## 4-Hydroxyhippuric acid

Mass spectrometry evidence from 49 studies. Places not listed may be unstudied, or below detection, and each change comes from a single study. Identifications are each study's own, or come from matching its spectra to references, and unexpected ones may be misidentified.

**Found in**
- blood plasma (Homo sapiens) [11 studies]
- blood serum (Mus musculus) [6 studies]
- blood serum (Homo sapiens) [5 studies]
- urine (Homo sapiens) [5 studies]
- blood plasma (Mus musculus) [3 studies]
- feces (Homo sapiens) [2 studies]
- kidney (Mus musculus) [2 studies]
- liver (Mus musculus) [2 studies]
- cecal contents (Mus musculus) [2 studies]
- heart (Mus musculus) [2 studies]
- whole body (Drosophila melanogaster) [1 study]
- head (Drosophila melanogaster) [1 study]
- feces (Felis catus) [1 study]
- blood serum (Homo sapiens with Plasmodium falciparum) [1 study]
- liver (Homo sapiens) [1 study]
- jejunum lumen (Homo sapiens) [1 study]
- intestinal lumen (Homo sapiens) [1 study]
- stool (Homo sapiens) [1 study]
- thyroid (Homo sapiens) [1 study]
- vitreous humor (Homo sapiens) [1 study]
- liver (Macaca fascicularis) [1 study]
- blood serum (Macaca fascicularis) [1 study]
- hepatic portal vein serum (Macaca fascicularis) [1 study]
- ileal contents (Mus musculus) [1 study]
- duodenum content (Mus musculus) [1 study]
- lung (Mus musculus) [1 study]
- cecal contents (Mus musculus with Clostridioides difficile) [1 study]
- feces (Mus musculus) [1 study]
- cecal contents (Mus musculus with Clostridium sporogenes) [1 study]
- feces (Mus musculus with Clostridium sporogenes) [1 study]
- urine (Mus musculus) [1 study]
- urine (Mus musculus with Clostridium sporogenes) [1 study]
- blood plasma (Mus musculus with Plasmodium chabaudi) [1 study]
- cecum (Mus musculus with Escherichia coli) [1 study]
- cecum (Mus musculus) [1 study]
- colon mucosa (Mus musculus) [1 study]
- stomach contents (Mus musculus) [1 study]
- proximal small intestine contents (Mus musculus) [1 study]
- mid small intestine contents (Mus musculus) [1 study]
- distal small intestine contents (Mus musculus) [1 study]
- blood serum (Rattus norvegicus) [1 study]
- blood plasma (Rattus norvegicus) [1 study]
- feces (microbial community with Homo sapiens) [1 study]

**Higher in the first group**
- amoxicillin vs vehicle [luminal contents of the cecum of C57BL/6 mice]: 15× (n=6)
- amoxicillin vs vehicle [luminal contents of the colon of C57BL/6 mice]: 10× (n=5)
- age 2 months vs birth [feces of infants and young children]: 2.3× (n=40)
- age 6 months vs birth [feces of infants and young children]: 2.4× (n=40)
- colorectal cancer vs healthy controls [human feces]: 1.7× (n=30)
- amoxicillin vs vehicle [luminal contents of the mid small intestine of C57BL/6 mice]: 2.2× (n=6)

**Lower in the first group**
- STZ plus high-fat diet (STAM) vs control at 7 weeks of age [serum of male C57BL/6 STAM-model mice at 7 weeks of age]: 2.4× (n=5)
- 30 h after C. difficile challenge vs before challenge [cecal content of cefoperazone-treated adult C57BL/6 mice]: 5× (n=7)
- 6 weeks after clindamycin with placebo vs baseline [feces of healthy adult domestic shorthair research cats]: 4.5× (n=8)
- week 4 vs week 1 after diagnosis [stool of people with primary Clostridioides difficile infection]: 4.5× (n=36)
- age 24 months vs birth [feces of infants and young children]: 5.5× (n=40)
- fldC mutant vs wild-type Clostridium sporogenes colonization [urine of germ-free Swiss Webster mice mono-colonized with Clostridium sporogenes]: 14× (n=3)
- gallstone disease with Liver Qi Stagnation vs healthy [urine of adult humans]: 1.5× (n=30)